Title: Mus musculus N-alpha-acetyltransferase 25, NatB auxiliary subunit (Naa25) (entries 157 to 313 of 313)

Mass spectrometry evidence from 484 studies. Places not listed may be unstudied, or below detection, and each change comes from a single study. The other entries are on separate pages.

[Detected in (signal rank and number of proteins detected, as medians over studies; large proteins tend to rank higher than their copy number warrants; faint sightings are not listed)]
• spermatogonia; no. 2600 of 5900 (2 studies, 2400 to 2900)
• intestine; no. 3000 of 7600 (3 studies, 2700 to 4400)
• cerebral cortex; no. 2600 of 5800 (10 studies, middle half 2300 to 2900)
• neural retina; no. 2700 of 6200 (2 studies, 2700 to 2800)
• pancreatic epithelial cells; no. 2500 of 5400 (1 study)
• brown adipose tissue; no. 2700 of 6000 (5 studies, 2100 to 3800)
• primary neurons; no. 3300 of 9200 (1 study)
• tibialis anterior muscle; no. 1900 of 3000 (1 study)
• jejunum; no. 3100 of 7600 (2 studies, 2300 to 3800)
• cortex; no. 2900 of 6700 (1 study)
• full-grown oocytes; no. 2300 of 4200 (1 study)
• peripheral nerve; no. 1900 of 2900 (1 study)
• CD4+ T cells; no. 3000 of 7100 (7 studies, 1800 to 3500)
• Hoxb8-FL cells; no. 1800 of 2600 (1 study)
• prefrontal cortex; no. 2700 of 5600 (4 studies, 1600 to 3400)
• pancreatic cancer cells; no. 3000 of 7100 (1 study)
• Paneth cells (Mus musculus with Salmonella enterica); no. 2400 of 4600 (1 study)
• saliva; no. 1900 of 2700 (1 study)
• hippocampal neurons; no. 3100 of 7300 (2 studies, 3000 to 3200)
• retina; no. 2500 of 4600 (8 studies, middle half 1500 to 2900)
• preCFU-E bone marrow progenitors; no. 2400 of 4400 (1 study)
• small intestine; no. 2800 of 6000 (2 studies, 2500 to 3100)
• thoracic aorta; no. 3300 of 7900 (1 study)
• lineage-negative bone marrow cells; no. 2300 of 4000 (1 study)
• heart infarct border zone; no. 2000 of 2900 (1 study)
• bone marrow pro/pre-B cells; no. 2400 of 4200 (1 study)
• muscle-tendon junction; no. 2200 of 3400 (1 study)
• microglia; no. 3200 of 7400 (3 studies, 1000 to 5500)
• kidney; no. 2900 of 6000 (15 studies, middle half 2400 to 3400)
• preMegE bone marrow progenitors; no. 2400 of 4200 (1 study)
• bone marrow inflammatory monocytes; no. 3100 of 6700 (1 study)
• macrophages; no. 2800 of 5500 (2 studies, 2200 to 3400)
• fetal liver HSPCs; no. 2300 of 3800 (1 study)
• hippocampus; no. 2900 of 5800 (19 studies, middle half 2700 to 3300)
• spleen B cells; no. 2900 of 5900 (2 studies)
• intestinal organoids; no. 2800 of 5300 (2 studies, 2100 to 3500)
• liver endothelial cells; no. 2400 of 4100 (1 study)
• cortico-hippocampal neurons; no. 2400 of 3800 (1 study)
• liver; no. 2900 of 5700 (45 studies, middle half 2400 to 3500)
• ovary; no. 3200 of 6900 (2 studies, 2600 to 3800)
• spinal cord; no. 2800 of 5300 (2 studies, 2200 to 3400)
• forepaw; no. 2300 of 3500 (1 study)
• forearm bone; no. 3100 of 6400 (1 study)
• lung; no. 3200 of 6800 (10 studies, middle half 2900 to 3800)
• cerebellum; no. 3200 of 6300 (6 studies, 1900 to 4300)
• small intestine epithelium; no. 2800 of 4900 (1 study)
• C2C12 myotubes; no. 2500 of 3800 (3 studies, 2000 to 3300)
• epididymal white adipose tissue; no. 3400 of 6700 (2 studies, 2500 to 4300)
• left atrium; no. 3000 of 5300 (2 studies, 2900 to 3200)
• subcutaneous adipose tissue; no. 3900 of 8700 (1 study)
• right ventricle; no. 2900 of 4900 (3 studies, 2900 to 3100)
• cancer-associated fibroblasts; no. 3100 of 5500 (1 study)
• kidney tubules; no. 3300 of 6100 (2 studies, 3200 to 3300)
• reprogrammed hepatocytes; no. 2600 of 3800 (1 study)
• large intestine; no. 3600 of 7300 (1 study)
• hematopoietic progenitor cells; no. 3500 of 6600 (1 study)
• visceral adipose tissue; no. 4000 of 8700 (1 study)
• sciatic nerve; no. 3500 of 6700 (4 studies, 1000 to 3900)
• MII oocytes; no. 3100 of 5200 (2 studies, 3000 to 3200)
• left ventricle; no. 3000 of 4900 (4 studies, 2700 to 3200)
• naive CD8+ T cells; no. 3000 of 4700 (2 studies, 2900 to 3100)
• bone marrow monocytes; no. 2800 of 4100 (1 study)
• calvarial osteoblasts; no. 3100 of 4800 (1 study)
• astrocytes; no. 3700 of 6800 (2 studies, 2800 to 4600)
• late 2-cell embryo; no. 3300 of 5200 (2 studies, 2900 to 3600)
• glomerulus; no. 2900 of 4200 (1 study)
• peritoneal macrophages; no. 3700 of 6800 (1 study)
• γδT17 cells; no. 3600 of 6100 (1 study)
• gonadal adipose tissue; no. 3600 of 6400 (1 study)
• right atrium; no. 3400 of 5500 (2 studies, 3300 to 3500)
• gonadal white adipocytes; no. 4100 of 7600 (1 study)
• cortical GFP-negative cells; no. 3200 of 4700 (1 study)
• late 1-cell embryo; no. 3400 of 5200 (2 studies)
• brain endothelial cells; no. 4100 of 7200 (1 study)
• hypothalamus; no. 4100 of 6700 (4 studies, 2400 to 4400)
• pelvis; no. 3900 of 6100 (1 study)
• intestinal epithelial cells; no. 4200 of 7300 (1 study)
• subcutaneous white adipose tissue; no. 4300 of 7100 (2 studies, 3900 to 4600)
• femur; no. 4000 of 6200 (1 study)
• forebrain; no. 4700 of 7600 (1 study)

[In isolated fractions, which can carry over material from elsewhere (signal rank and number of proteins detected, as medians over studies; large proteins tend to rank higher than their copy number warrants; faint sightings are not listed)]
• MC38 cells, culture medium; no. 80 of 1800 (1 study)
• J774 macrophages, light membranes; no. 260 of 3100 (1 study)
• embryonic fibroblasts, chromatin gradient fraction 4; no. 230 of 1900 (1 study)
• MH-S cells, extracellular vesicles; no. 460 of 4300 (1 study)
• embryonic fibroblasts, chromatin gradient fraction 3; no. 250 of 990 (1 study)
• induced regulatory T cells, cell surface; no. 540 of 2400 (1 study)
• embryonic stem cells, nuclear extract; no. 580 of 2700 (1 study)
• pancreatic cancer cells, culture medium; no. 600 of 2800 (1 study)
• C2C12 cells, cytoplasm; no. 1100 of 6900 (1 study)
• embryonic stem cells, cytosol; no. 740 of 3300 (1 study)
• small intestinal epithelial cells, cytosol; no. 1100 of 4900 (1 study)
• mesothelial cells, cytosol; no. 1000 of 4200 (1 study)
• dermal microvascular endothelial cells, extracellular vesicles; no. 930 of 3300 (1 study)
• stem cells, chromatin; no. 1100 of 4300 (1 study)
• gastrocnemius muscle, soluble fraction; no. 1100 of 4300 (1 study)
• bone marrow, cytoplasm; no. 1500 of 7300 (1 study)
• embryonic stem cells, nucleus; no. 1300 of 5400 (2 studies, 690 to 1900)
• primary myoblasts, cytoplasm; no. 1100 of 3800 (1 study)
• epiblast stem cells, chromatin; no. 1100 of 4000 (1 study)
• heart left ventricle, soluble fraction; no. 1500 of 5500 (1 study)
• pluripotent stem cells, chromatin; no. 1600 of 5600 (1 study)
• cerebral cortex, cytosol; no. 2300 of 8200 (1 study)

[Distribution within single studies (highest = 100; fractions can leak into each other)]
• blastocyst 100, morula 59, 8-cell embryo 44, MII oocytes 41, down to late 2-cell embryo 34
• BV-2 cells 100, cultured microglia 56, microglia 10
• liver 100, brain 51, kidney 44
• bone marrow 100, small intestine 81, spleen 77, stomach 69, down to subcutaneous white adipose tissue 42
• dorsal root ganglion 100, paw skin 89, sciatic nerve 33, dorsal spinal cord 26
• fractions of neural stem cells: cytosol 100, whole 65, nucleus 49
• fractions of 4T1 cells: 2800 g pellet 100, large extracellular vesicles 77, blebbisomes 57, small extracellular vesicles 39, down to motile vesicles 38

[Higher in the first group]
• LPS + IL-4 stimulation vs naive — primary B cells from mouse lymph nodes, activated in culture — 6.7-fold (n=3)
• activated vs naive — primary B cells from mouse lymph nodes — 3.1-fold (n=3)
• LPS and IL-4 (24 h) vs naive — CD19+ B cells sorted from lymph nodes of adult C57BL/6 mice — 4.1-fold (n=3)
• anti-CD40 (40 h) vs naive — B cells purified from lymph nodes of adult C57BL/6 mice — 1.9-fold (n=3)
• anti-CD40 + IL-4 (40 h) vs naive — B cells purified from lymph nodes of adult C57BL/6 mice — 3.9-fold (n=3)
• anti-IgM (40 h) vs naive — B cells purified from lymph nodes of adult C57BL/6 mice — 3-fold (n=3)
• anti-IgM + anti-CD40 (40 h) vs naive — B cells purified from lymph nodes of adult C57BL/6 mice — 3.8-fold (n=3); this study has 2 more such comparisons
• blastocyst vs full-grown oocyte — blastocysts from C57BL/6J female x PWK/PhJ male mice, cultured in vitro from 8-cell embryos vs full-grown oocytes of C57BL/6J female mice — 4.3-fold (n=2)
• leukemia with homozygous mutant IL7R vs control pro/pre-B cells — sorted CD45-intermediate B220-intermediate IgM-negative pro- and pre-B cell precursors from bone marrow of mice — 1.6-fold (n=3)
• CD3/CD28 stimulation for 48 h vs not stimulated, Foxk1 knockout — CD8+ T cells from wild-type mice — 2.5-fold (n=4)
• day 3 vs day 0 of reprogramming, wild-type — mouse embryonic fibroblasts and early iPSC colonies during reprogramming with Yamanaka factors — 1.6-fold (n=3)
• 48 h of epiblast-like cell induction vs untreated — mouse embryonic stem cells (E14TG2a) differentiated towards epiblast-like cells — 1.5-fold (n=4)
• 2iL to serum/LIF for 3 days vs 2iL — mouse E14Tg2a embryonic stem cells — 1.6-fold (n=3)
• 2iL to serum/LIF for 7 days vs 2iL — mouse E14Tg2a embryonic stem cells — 1.5-fold (n=3)
• liver-specific Lonp1 knockout vs wild type — liver of mice — 1.5-fold (n=3)
• hepatocyte-specific Atg7 knockout vs control — cytoplasmic fraction of livers from 3-month-old C57BL/6 mice — 1.7-fold
• LPS plus insulin vs saline control — lung of adult male C57BL/6 mice — quantified only in LPS + insulin (n=3)
• Neisseria OMVs (50 µg/mL, 24 h) vs PBS — mouse macrophages in culture — 1.8-fold (n=3)
• 24 h activation with anti-CD3/CD28 vs resting, young mice — naive CD4+ T cells purified from spleens of mice — 11-fold (n=3)
• LPS vs untreated, in ROSA control knockout cells — RAW264.7-Dox-Cas9 mouse macrophage cells with Cas9 induced by doxycycline — 1.7-fold (n=3)
• Tmem232 knockout vs wild type — sperm from the cauda epididymis of 8-week-old male mice — 1.9-fold (n=3)
• early pachytene vs zygotene spermatocytes — sorted male germ cells from mouse testis — 1.6-fold (n=3)
• cold (5 °C) vs thermoneutral (30 °C), 3 weeks — subcutaneous white adipose tissue of male C57BL/6J mice — 1.8-fold (n=5)

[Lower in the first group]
• trametinib plus nintedanib (7 days) vs untreated — secreted proteins in concentrated culture supernatant of mouse 9091 pancreatic cancer cells — 3.1-fold (n=3)
• Myc knockout vs control — splenic follicular B cells from mice, sorted and activated in culture with anti-IgM and IL-4 for 24 h — 1.6-fold (n=3)
• Zbed6 knockout vs wild type — C2C12 mouse myoblast cells — 1.6-fold
• Acly shRNA knockdown vs control — mouse C3H10T1/2 cells — 1.5-fold (n=3)
• ZNG1 mutant vs wild type, both with Beng50 — cultured mouse cells with mutant ZNG1 vs cultured mouse cells with wild-type ZNG1 — 1.6-fold (n=4)
• CYLD-deficient vs wild-type, day 3 of reprogramming — mouse embryonic fibroblasts and early iPSC colonies during reprogramming with Yamanaka factors — 1.9-fold (n=3)
• CYLD-deficient vs wild-type, day 4 of reprogramming — mouse embryonic fibroblasts and early iPSC colonies during reprogramming with Yamanaka factors — 2-fold (n=3)
• 120 h vs 0 h — mouse embryonic stem cell-derived gastruloids — 1.5-fold (n=3)
• 96 h vs 0 h — mouse embryonic stem cell-derived gastruloids — 1.5-fold (n=3)
• day 4 neutrophils vs day 0 progenitors, control cells — neutrophils differentiated from mouse Hoxb8 cells for 4 days vs mouse Hoxb8 cell-derived progenitors, before differentiation — 4.1-fold (n=3)
• p62 T352A knock-in vs p62 wild type, both with hepatocyte Atg7 knockout — cytoplasmic fraction of livers from 3-month-old C57BL/6 mice — 1.6-fold
• postnatal day 15 vs day 10 — oocytes isolated from mouse ovaries — 1.6-fold (n=6)
• human aromatase overexpression (AROM+) vs wild type — testis of 11-month-old male mice — 1.8-fold (n=3)

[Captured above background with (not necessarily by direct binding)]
• BirA*-ponsin proximity labelling vs BirA* alone — streptavidin pull-downs of biotinylated proteins from mouse im-PSC-C2 pancreatic fibroblasts — quantified only in Ponsin bait (n=3)

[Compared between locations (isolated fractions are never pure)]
• MoVes vs large EVs — extracellular vesicles from mouse 4T1 breast cancer cells — 2.1-fold lower (n=3)
• GFP-positive interneurons vs GFP-negative cells, both sham — Mus musculus — 1.7-fold higher (n=6)
• dorsal spinal cord vs dorsal root ganglia — Mus musculus — 3.8-fold lower (n=6)
• kidney vs liver, ZT7 — Mus musculus nuclear extract — 2-fold lower (n=3)
• liver vs brain — Mus musculus — 1.9-fold higher (n=2)
• nucleus vs cytosol — mouse neural stem cells — 2.1-fold lower (n=4)
• outer nuclear layer vs photoreceptor segments, in control mice — Mus musculus — 1.8-fold lower (n=6)
• right atrium vs right ventricle — heart tissue of mice — 1.6-fold lower (n=3)
• TIS vs parental cell lysate — Mus musculus T-cell blasts — 3.5-fold lower (n=3)
• exosomes vs parental cell lysate — Mus musculus T-cell blasts — 19-fold lower (n=3)
• TIS vs parental cell lysate — Mus musculus T-cell blasts — 19-fold lower (n=3)